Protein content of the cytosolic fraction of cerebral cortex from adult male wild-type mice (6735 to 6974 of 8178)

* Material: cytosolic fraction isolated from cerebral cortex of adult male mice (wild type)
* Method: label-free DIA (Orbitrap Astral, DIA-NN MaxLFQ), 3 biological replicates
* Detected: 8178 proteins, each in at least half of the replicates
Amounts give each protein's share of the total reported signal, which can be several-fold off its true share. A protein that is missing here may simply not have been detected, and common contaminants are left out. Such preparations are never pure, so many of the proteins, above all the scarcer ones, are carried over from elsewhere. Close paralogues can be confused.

* Platelet-derived growth factor receptor beta (Pdgfrb)	1.1 ppm, annotated in: cell membrane and cytoplasmic vesicle
* B-cell lymphoma/leukemia 10 (Bcl10)	1.1 ppm, annotated in: cytoplasm and membrane raft
* Large ribosomal subunit protein uL29m (Mrpl47)	1.1 ppm, annotated in: mitochondrion
* StAR-related lipid transfer protein 4 (Stard4)	1.1 ppm
* Vesicle-associated membrane protein 3 (Vamp3)	1.1 ppm, annotated in: early endosome membrane and recycling endosome membrane
* Cln6	1.1 ppm
* Pcdhb17	1.1 ppm
* Kidney mitochondrial carrier protein 1 (Slc25a30)	1.1 ppm, annotated in: mitochondrion
* WD repeat and FYVE domain-containing protein 2 (Wdfy2)	1.1 ppm, annotated in: endosome and early endosome
* Sigma intracellular receptor 2 (Tmem97)	1.1 ppm, annotated in: rough endoplasmic reticulum membrane and nucleus
* Sprouty-related, EVH1 domain-containing protein 3 (Spred3)	1.1 ppm, annotated in: cell membrane
* CapZ-interacting protein (Rcsd1)	1.1 ppm
* Ceramide synthase (Tlcd3b)	1.1 ppm, annotated in: Golgi and endoplasmic reticulum
* m7GpppN-mRNA hydrolase (Dcp2)	1.1 ppm, annotated in: cytoplasm and p-body
* Serine/threonine-protein kinase Nek6 (Nek6)	1.1 ppm, annotated in: cytoplasm and nucleus
* ETS domain-containing transcription factor ERF (Erf)	1.1 ppm, annotated in: nucleus
* Peroxisome biogenesis factor 10 (Pex10)	1.1 ppm, annotated in: peroxisome
* Septin-10 (Septin10)	1.1 ppm, annotated in: cytoplasm and cytoskeleton
* Glutathione S-transferase A2 (Gsta2)	1.1 ppm, detected in 2 of 3
* Podoplanin (Pdpn)	1.1 ppm, annotated in: membrane and cell projection
* Thiosulfate sulfurtransferase/rhodanese-like domain-containing protein 3 (Tstd3)	1.1 ppm, detected in 2 of 3
* Ubiquitin-conjugating enzyme E2 E2 (Ube2e2)	1.1 ppm
* High affinity cGMP-specific 3',5'-cyclic phosphodiesterase 9A (Pde9a)	1.1 ppm, annotated in: cell projection and ruffle membrane
* Voltage-gated delayed rectifier potassium channel KCNH1 (Kcnh1)	1.1 ppm, annotated in: cell membrane and nucleus
* RNA-binding protein 27 (Rbm27)	1.1 ppm, annotated in: cytoplasm and nucleus
* RING finger and CHY zinc finger domain-containing protein 1 (Rchy1)	1.1 ppm, annotated in: nucleus and cytoplasm
* Metalloreductase STEAP3 (Steap3)	1.1 ppm, annotated in: endosome membrane
* E3 ubiquitin-protein ligase SIAH1A (Siah1a)	1.1 ppm, annotated in: cytoplasm and nucleus
* Polyribonucleotide 5'-hydroxyl-kinase Clp1 (Clp1)	1.1 ppm, annotated in: nucleus
* Heparan-sulfate 6-O-sulfotransferase 3 (Hs6st3)	1.1 ppm, annotated in: membrane
* 3110009E18Rik	1.1 ppm
* Peripherin (Prph)	1.1 ppm, annotated in: cytoplasm and cytoskeleton
* Cyclin-L1 (Ccnl1)	1.1 ppm, annotated in: nucleus and nucleoplasm
* NOP protein chaperone 1 (Nopchap1)	1.1 ppm, annotated in: nucleus
* Ectonucleoside triphosphate diphosphohydrolase 4 (Entpd4)	1.1 ppm, annotated in: cytoplasmic vesicle and autophagosome membrane
* Peroxisomal membrane protein PMP34 (Slc25a17)	1.1 ppm, annotated in: cytoplasm and peroxisome
* Probable helicase with zinc finger domain (Helz)	1.1 ppm, annotated in: nucleus
* Solute carrier family 25 member 32 (Slc25a32)	1.1 ppm, annotated in: mitochondrion
* Xylosyl- and glucuronyltransferase LARGE1 (Large1)	1.1 ppm, annotated in: Golgi
* Protein YIPF3 (Yipf3)	1.1 ppm, annotated in: cell membrane and Golgi
* Large ribosomal subunit protein bL20m (Mrpl20)	1.1 ppm, annotated in: mitochondrion
* ATP synthase mitochondrial F1 complex assembly factor 2 (Atpaf2)	1 ppm, annotated in: mitochondrion
* Sodium/potassium-transporting ATPase subunit beta-1-interacting protein 4 (Nkain4)	1 ppm, annotated in: cell membrane
* Serine/Arginine-related protein 53 (Rsrc1)	1 ppm, annotated in: nucleus and cytoplasm
* Growth arrest-specific protein 2 (Gas2)	1 ppm, annotated in: cytoplasm and cytoskeleton
* ATP-dependent RNA helicase DDX39A (Ddx39a)	1 ppm, annotated in: nucleus and cytoplasm
* Pleckstrin homology domain-containing family A member 7 (Plekha7)	1 ppm, annotated in: cell junction and adherens junction
* Protein CREG1 (Creg1)	1 ppm, annotated in: secreted
* Cacna1i	1 ppm
* Secretagogin (Scgn)	1 ppm, detected in 2 of 3, annotated in: cytoplasm and secreted
* Gem-associated protein 8 (Gemin8)	1 ppm, annotated in: nucleus and gem
* Histone deacetylase 1 (Hdac1)	1 ppm, annotated in: nucleus
* Stannin (Snn)	1 ppm, annotated in: mitochondrion
* Sodium/potassium-transporting ATPase subunit alpha-4 (Atp1a4)	1 ppm, annotated in: cell membrane
* Cationic amino acid transporter 3 (Slc7a3)	1 ppm, annotated in: cell membrane
* Kelch domain-containing protein 9 (Klhdc9)	1 ppm
* Ras-related protein Rab-37 (Rab37)	1 ppm, annotated in: cytoplasmic vesicle and cell projection
* H/ACA ribonucleoprotein complex subunit 2 (Nhp2)	1 ppm, annotated in: nucleus and nucleolus
* Pvr	1 ppm
* WD repeat-containing protein 55 (Wdr55)	1 ppm, annotated in: nucleus and nucleolus
* Glutamate-rich WD repeat-containing protein 1 (Grwd1)	1 ppm, annotated in: nucleus and nucleolus
* Pre-rRNA-processing protein TSR1 homolog (Tsr1)	1 ppm, annotated in: nucleus and nucleolus
* TOG array regulator of axonemal microtubules protein 1 (Togaram1)	1 ppm, annotated in: cell projection and cilium
* Nuclear pore complex protein Nup107 (Nup107)	1 ppm, annotated in: nucleus and nuclear pore complex
* Activating signal cointegrator 1 complex subunit 2 (Ascc2)	1 ppm, annotated in: nucleus
* Nuclear pore complex protein Nup88 (Nup88)	1 ppm, annotated in: nucleus and nuclear pore complex
* Leucine-rich repeat and calponin homology domain-containing protein 2 (Lrch2)	1 ppm
* Large ribosomal subunit protein mL66 (Mrps18a)	1 ppm, annotated in: mitochondrion
* SID1 transmembrane family member 2 (Sidt2)	1 ppm, annotated in: lysosome and cell membrane
* Heparan-alpha-glucosaminide N-acetyltransferase (Hgsnat)	1 ppm, annotated in: lysosome
* Large ribosomal subunit protein mL53 (Mrpl53)	1 ppm, annotated in: mitochondrion
* ADP-ribosylation factor-related protein 1 (Arfrp1)	1 ppm, annotated in: Golgi
* Integrin beta-1-binding protein 1 (Itgb1bp1)	1 ppm, annotated in: nucleus and cytoplasm
* BLOC-1-related complex subunit 7 (Borcs7)	1 ppm, annotated in: lysosome
* Nfxl1	1 ppm
* A-type potassium channel modulatory protein KCNIP1 (Kcnip1)	1 ppm, annotated in: cell membrane and cytoplasm
* Chromodomain-helicase-DNA-binding protein 5 (Chd5)	1 ppm, annotated in: nucleus and chromosome
* Hematopoietic prostaglandin D synthase (Hpgds)	1 ppm, annotated in: cytoplasm
* Cyclin-dependent kinase 20 (Cdk20)	1 ppm, annotated in: nucleus and cytoplasm
* Small ribosomal subunit protein uS14m (Mrps14)	1 ppm, detected in 2 of 3, annotated in: mitochondrion
* Adherens junction-associated protein 1 (Ajap1)	1 ppm, detected in 2 of 3, annotated in: basolateral cell membrane and apical cell membrane
* D(1A) dopamine receptor (Drd1)	1 ppm, annotated in: cell membrane and endoplasmic reticulum
* High affinity cationic amino acid transporter 1 (Slc7a1)	0.99 ppm, annotated in: cell membrane
* Thioredoxin reductase 3 (Txnrd3)	0.99 ppm, annotated in: cytoplasm and nucleus
* PAN2-PAN3 deadenylation complex subunit Pan3 (Pan3)	0.99 ppm, annotated in: cytoplasm and p-body
* REST corepressor 3 (Rcor3)	0.98 ppm, annotated in: nucleus
* Mitochondrial tRNA-specific 2-thiouridylase 1 (Trmu)	0.98 ppm, annotated in: mitochondrion
* Palmitoyltransferase ZDHHC3 (Zdhhc3)	0.98 ppm, detected in 2 of 3, annotated in: Golgi
* Transcription factor 4 (Tcf4)	0.98 ppm, annotated in: nucleus
* Ppp1r3d	0.98 ppm
* PX domain-containing protein kinase-like protein (Pxk)	0.98 ppm, annotated in: cytoplasm and cell membrane
* ERO1-like protein beta (Ero1b)	0.98 ppm, annotated in: endoplasmic reticulum
* Sulfhydryl oxidase 2 (Qsox2)	0.98 ppm, annotated in: membrane
* Transmembrane protein 237 (Tmem237)	0.97 ppm, annotated in: membrane and cell projection
* Proenkephalin-B (Pdyn)	0.97 ppm, annotated in: secreted
* Dual specificity tyrosine-phosphorylation-regulated kinase 2 (Dyrk2)	0.97 ppm, annotated in: cytoplasm and nucleus
* Peroxisomal biogenesis factor 3 (Pex3)	0.97 ppm, annotated in: peroxisome
* Neuroendocrine convertase 1 (Pcsk1)	0.97 ppm, annotated in: cytoplasmic vesicle and secretory vesicle
* Glutathione S-transferase Mu 6 (Gstm6)	0.97 ppm, annotated in: cytoplasm
* Sulfotransferase 1A1 (Sult1a1)	0.97 ppm, annotated in: cytoplasm
* ATP-binding cassette sub-family C member 5 (Abcc5)	0.97 ppm, detected in 2 of 3, annotated in: basolateral cell membrane and Golgi
* Unconventional myosin-XVI (Myo16)	0.97 ppm, annotated in: cytoplasm
* m7GpppN-mRNA hydrolase NUDT17 (Nudt17)	0.97 ppm
* Hexokinase-3 (Hk3)	0.97 ppm
* Retinoic acid receptor RXR-beta (Rxrb)	0.97 ppm, annotated in: nucleus and cytoplasm
* Glutamate receptor ionotropic, kainate 5 (Grik5)	0.97 ppm, annotated in: cell membrane and postsynaptic cell membrane
* Liprin-beta-2 (Ppfibp2)	0.97 ppm, detected in 2 of 3
* Monocarboxylate transporter 8 (Slc16a2)	0.97 ppm, detected in 2 of 3, annotated in: cell membrane and apical cell membrane
* Ataxin-1 (Atxn1)	0.97 ppm, annotated in: cytoplasm and nucleus
* Translation initiation factor IF-3, mitochondrial (Mtif3)	0.97 ppm, detected in 2 of 3, annotated in: mitochondrion
* Endoplasmic reticulum membrane adapter protein XK (Xk)	0.97 ppm, annotated in: endoplasmic reticulum
* Mitochondrial ornithine transporter 1 (Slc25a15)	0.96 ppm, detected in 2 of 3, annotated in: mitochondrion
* ATP-dependent RNA helicase DHX8 (Dhx8)	0.96 ppm, annotated in: nucleus
* DNA polymerase delta subunit 2 (Pold2)	0.96 ppm, annotated in: nucleus
* Small ribosomal subunit protein mS26 (Mrps26)	0.96 ppm, detected in 2 of 3, annotated in: mitochondrion
* RNA guanine-N7 methyltransferase activating subunit (Ramac)	0.96 ppm, annotated in: nucleus
* Pre-B-cell leukemia transcription factor 3 (Pbx3)	0.96 ppm, annotated in: nucleus
* Probable RNA polymerase II nuclear localization protein SLC7A6OS (Slc7a6os)	0.96 ppm, annotated in: cytoplasm and nucleus
* Zinc finger protein 281 (Znf281)	0.95 ppm, annotated in: nucleus
* DNA-directed RNA polymerase II subunit RPB4 (Polr2d)	0.95 ppm, annotated in: nucleus
* Fizzy-related protein homolog (Fzr1)	0.95 ppm
* Testis-specific Y-encoded-like protein 5 (Tspyl5)	0.95 ppm
* Nuclear transcription factor Y subunit beta (Nfyb)	0.95 ppm, annotated in: nucleus
* Neuronal acetylcholine receptor subunit alpha-4 (Chrna4)	0.95 ppm, annotated in: synaptic cell membrane and cell membrane
* Sphingomyelin synthase-related protein 1 (Samd8)	0.95 ppm, annotated in: endoplasmic reticulum
* Myogenesis-regulating glycosidase (Myorg)	0.95 ppm, annotated in: nucleus and endoplasmic reticulum
* Ubiquinone biosynthesis protein COQ4 homolog, mitochondrial (Coq4)	0.95 ppm, annotated in: mitochondrion
* General transcription factor IIH subunit 2 (Gtf2h2)	0.95 ppm, annotated in: nucleus
* E3 ubiquitin-protein ligase RNF115 (Rnf115)	0.95 ppm, annotated in: cytoplasm and cytoplasmic vesicle
* Mitogen-activated protein kinase kinase kinase 12 (Map3k12)	0.95 ppm, annotated in: cytoplasm and cell membrane
* Germinal-center associated nuclear protein (Mcm3ap)	0.94 ppm, annotated in: cytoplasm and nucleus
* E3 ubiquitin-protein ligase RNF187 (Rnf187)	0.94 ppm, annotated in: cytoplasm and nucleus
* Sestrin-1 (Sesn1)	0.94 ppm, annotated in: nucleus and cytoplasm
* Sterol regulatory element-binding protein 2 (Srebf2)	0.94 ppm, annotated in: endoplasmic reticulum and Golgi
* Ankyrin repeat domain-containing protein 54 (Ankrd54)	0.94 ppm, annotated in: nucleus and cytoplasm
* Disintegrin and metalloproteinase domain-containing protein 9 (Adam9)	0.94 ppm, annotated in: cell membrane
* RNA-binding Raly-like protein (Ralyl)	0.94 ppm
* Myocilin (Myoc)	0.93 ppm, detected in 2 of 3, annotated in: secreted and Golgi
* Fucose-1-phosphate guanylyltransferase (Fpgt)	0.93 ppm, annotated in: cytoplasm
* LIM domain only protein 3 (Lmo3)	0.93 ppm
* Mitochondrial import inner membrane translocase subunit Tim17-A (Timm17a)	0.93 ppm, annotated in: mitochondrion
* Gamma-tubulin complex component 6 (Tubgcp6)	0.93 ppm, annotated in: cytoplasm and cytoskeleton
* Kelch domain-containing protein 3 (Klhdc3)	0.93 ppm, annotated in: cytoplasm
* Histone-lysine N-methyltransferase, H3 lysine-36 specific (Nsd1)	0.93 ppm, annotated in: nucleus and chromosome
* Nuclear pore complex protein Nup98-Nup96 (Nup98)	0.93 ppm, annotated in: nucleus and nuclear pore complex
* Armcx4	0.93 ppm
* Predicted gene 21985 (Gm21985)	0.93 ppm
* Mitogen-activated protein kinase 7 (Mapk7)	0.93 ppm, annotated in: cytoplasm and nucleus
* TBC1 domain family member 9 (Tbc1d9)	0.92 ppm
* Lanosterol synthase (Lss)	0.92 ppm, annotated in: endoplasmic reticulum
* Josephin-1 (Josd1)	0.92 ppm, annotated in: cell membrane and cytoplasm
* SLAIN motif-containing protein 2 (Slain2)	0.92 ppm, annotated in: cytoplasm and cytoskeleton
* Junctional adhesion molecule A (F11r)	0.92 ppm, annotated in: cell junction and tight junction
* Steryl-sulfatase (Sts)	0.92 ppm, annotated in: microsome membrane and endoplasmic reticulum
* General transcription factor IIH subunit 4 (Gtf2h4)	0.92 ppm, annotated in: nucleus
* Mechanosensitive cation channel TMEM63A (Tmem63a)	0.91 ppm, annotated in: lysosome and early endosome membrane
* Ribonuclease P protein subunit p40 (Rpp40)	0.91 ppm, annotated in: nucleus and nucleolus
* Signal peptide peptidase-like 2B (Sppl2b)	0.91 ppm, annotated in: cell membrane and Golgi
* RCC1 and BTB domain-containing protein 2 (Rcbtb2)	0.91 ppm, detected in 2 of 3, annotated in: cytoplasmic vesicle and secretory vesicle
* ATP-binding cassette sub-family G member 1 (Abcg1)	0.91 ppm, annotated in: endoplasmic reticulum and Golgi
* Rps4l	0.91 ppm
* Interferon-induced protein with tetratricopeptide repeats 3 (Ifit3)	0.91 ppm, annotated in: cytoplasm and mitochondrion
* NAD-dependent protein deacetylase sirtuin-1 (Sirt1)	0.91 ppm, annotated in: nucleus and pml body
* F-box only protein 11 (Fbxo11)	0.91 ppm, annotated in: nucleus and chromosome
* Prothymosin alpha (Ptma)	0.9 ppm, annotated in: nucleus
* Tor1aip2	0.9 ppm
* Centrosomal protein of 131 kDa (Cep131)	0.9 ppm, annotated in: cytoplasm and cytoskeleton
* Splicing factor ESS-2 homolog (Ess2)	0.9 ppm, annotated in: nucleus
* RNA binding protein fox-1 homolog 2 (Rbfox2)	0.9 ppm, annotated in: nucleus and cytoplasm
* Fibroblast growth factor receptor 1 (Fgfr1)	0.9 ppm, annotated in: cell membrane and nucleus
* DNA-binding protein SMUBP-2 (Ighmbp2)	0.9 ppm, annotated in: nucleus and cytoplasm
* Nucleoplasmin-3 (Npm3)	0.89 ppm, annotated in: nucleus and nucleolus
* Large ribosomal subunit protein uL14m (Mrpl14)	0.89 ppm, annotated in: mitochondrion
* Zinc finger protein 385A (Znf385a)	0.89 ppm, annotated in: cytoplasm and nucleus
* Ferredoxin-2, mitochondrial (Fdx2)	0.89 ppm, annotated in: mitochondrion
* Ribosome biogenesis protein SLX9 homolog (Slx9)	0.89 ppm, annotated in: nucleus and nucleolus
* Mitochondrial import inner membrane translocase subunit Tim10 B (Timm10b)	0.89 ppm, annotated in: mitochondrion
* Gamma-aminobutyric acid receptor subunit gamma-1 (Gabrg1)	0.89 ppm, detected in 2 of 3, annotated in: postsynaptic cell membrane and cell membrane
* E3 ubiquitin-protein ligase MARCHF6 (Marchf6)	0.89 ppm, annotated in: endoplasmic reticulum
* E3 ubiquitin-protein ligase XIAP (Xiap)	0.88 ppm, annotated in: cytoplasm and nucleus
* Laminin subunit beta-1 (Lamb1)	0.88 ppm, annotated in: secreted and extracellular space
* Guanine nucleotide-binding protein G(I)/G(S)/G(O) subunit gamma-10 (Gng10)	0.88 ppm, annotated in: cell membrane
* CDK-activating kinase assembly factor MAT1 (Mnat1)	0.88 ppm, annotated in: nucleus
* HEAT repeat-containing protein 6 (Heatr6)	0.88 ppm
* Intraflagellar transport protein 80 homolog (Ift80)	0.88 ppm, annotated in: cytoplasm and cytoskeleton
* Golgi-associated plant pathogenesis-related protein 1 (Glipr2)	0.88 ppm, annotated in: Golgi
* rRNA N(6)-adenosine-methyltransferase METTL5 (Mettl5)	0.87 ppm, annotated in: nucleus and presynapse
* Partitioning defective 6 homolog beta (Pard6b)	0.87 ppm, annotated in: cytoplasm and cell membrane
* F-box/LRR-repeat protein 3 (Fbxl3)	0.87 ppm, annotated in: nucleus and cytoplasm
* NEDD4-binding protein 3 (N4bp3)	0.87 ppm, annotated in: cytoplasmic vesicle and cell projection
* Mortality factor 4-like protein 1 (Morf4l1)	0.87 ppm, annotated in: nucleus
* Helicase-like transcription factor (Hltf)	0.86 ppm, annotated in: cytoplasm and nucleus
* Biogenesis of lysosome-related organelles complex 1 subunit 1 (Bloc1s1)	0.86 ppm, annotated in: mitochondrion and cytoplasm
* Allograft inflammatory factor 1 (Aif1)	0.86 ppm, annotated in: cytoplasm and cytoskeleton
* Proto-oncogene c-Rel (Rel)	0.86 ppm, annotated in: nucleus
* Transmembrane protein 161B (Tmem161b)	0.86 ppm, annotated in: cell membrane
* Trinucleotide repeat-containing gene 6C protein (Tnrc6c)	0.86 ppm
* mRNA-decapping enzyme 1B (Dcp1b)	0.86 ppm, annotated in: cytoplasm and nucleus
* Tetratricopeptide repeat protein 8 (Ttc8)	0.86 ppm, annotated in: cytoplasm and cytoskeleton
* Probable phospholipid-transporting ATPase IIB (Atp9b)	0.86 ppm, annotated in: Golgi
* F-box only protein 9 (Fbxo9)	0.86 ppm, annotated in: cytoplasm
* Serine-rich coiled-coil domain-containing protein 2 (Ccser2)	0.86 ppm, annotated in: cytoplasm and cytoskeleton
* C-Jun-amino-terminal kinase-interacting protein 2 (Mapk8ip2)	0.86 ppm, annotated in: cytoplasm
* Motile sperm domain-containing protein 1 (Mospd1)	0.86 ppm, annotated in: endoplasmic reticulum and Golgi
* Interleukin-6 receptor subunit beta (Il6st)	0.86 ppm, annotated in: cell membrane
* Tumor necrosis factor alpha-induced protein 8-like protein 2 (Tnfaip8l2)	0.85 ppm, annotated in: cytoplasm and nucleus
* Calmegin (Clgn)	0.85 ppm, detected in 2 of 3, annotated in: endoplasmic reticulum
* Nephrocystin-1 (Nphp1)	0.85 ppm, annotated in: cell junction and adherens junction
* Protein arginine N-methyltransferase 6 (Prmt6)	0.84 ppm, annotated in: nucleus
* Palmitoyltransferase ZDHHC21 (Zdhhc21)	0.84 ppm, annotated in: Golgi and cell membrane
* Sialidase-3 (Neu3)	0.84 ppm, annotated in: cell membrane and membrane
* Aquaporin-11 (Aqp11)	0.84 ppm, annotated in: endoplasmic reticulum and cytoplasmic vesicle membrane
* N-lysine methyltransferase SMYD2 (Smyd2)	0.84 ppm, annotated in: cytoplasm and cytosol
* Somatostatin receptor type 3 (Sstr3)	0.84 ppm, detected in 2 of 3, annotated in: cell membrane
* Cdh18	0.84 ppm
* Transmembrane protein 263 (Tmem263)	0.84 ppm, annotated in: membrane
* Nicolin-1 (Nicn1)	0.84 ppm, annotated in: nucleus
* Neurexophilin-3 (Nxph3)	0.84 ppm, annotated in: secreted
* Small ribosomal subunit protein uS10m (Mrps10)	0.83 ppm, annotated in: mitochondrion
* RING finger protein 150 (Rnf150)	0.83 ppm, annotated in: membrane
* Integrator complex subunit 9 (Ints9)	0.83 ppm, annotated in: nucleus and cytoplasm
* Man1c1	0.83 ppm
* UDP-glucose 6-dehydrogenase (Ugdh)	0.83 ppm
* Lamin-B2 (Lmnb2)	0.83 ppm, annotated in: nucleus
* Extracellular matrix protein 1 (Ecm1)	0.83 ppm, annotated in: secreted and extracellular space
* CREB-regulated transcription coactivator 2 (Crtc2)	0.82 ppm, annotated in: cytoplasm and nucleus
* Eukaryotic translation initiation factor 2D (Eif2d)	0.82 ppm, annotated in: cytoplasm
* Lysophosphatidylcholine acyltransferase 2 (Lpcat2)	0.82 ppm, annotated in: endoplasmic reticulum and Golgi
* TBC1 domain family member 30 (Tbc1d30)	0.82 ppm, annotated in: cell membrane
* E3 ubiquitin-protein ligase NRDP1 (Rnf41)	0.82 ppm
* Methyl-CpG-binding domain protein 3 (Mbd3)	0.82 ppm, annotated in: nucleus and chromosome
* Solute carrier family 49 member 4 (Slc49a4)	0.81 ppm, detected in 2 of 3, annotated in: lysosome
* High mobility group protein B2 (Hmgb2)	0.81 ppm, annotated in: nucleus and chromosome
* Peroxisomal trans-2-enoyl-CoA reductase (Pecr)	0.81 ppm, annotated in: peroxisome
* Bax inhibitor 1 (Tmbim6)	0.8 ppm, detected in 2 of 3, annotated in: endoplasmic reticulum
* 1-acylglycerol-3-phosphate O-acyltransferase ABHD5 (Abhd5)	0.8 ppm, annotated in: cytoplasm and lipid droplet
* UDP-GalNAc:beta-1,3-N-acetylgalactosaminyltransferase 1 (B3galnt1)	0.8 ppm, annotated in: Golgi
* Neprilysin (Mme)	0.8 ppm, detected in 2 of 3, annotated in: cell membrane
* Protein O-mannose kinase (Pomk)	0.8 ppm, annotated in: endoplasmic reticulum
* Low-density lipoprotein receptor (Ldlr)	0.8 ppm, annotated in: cell membrane and membrane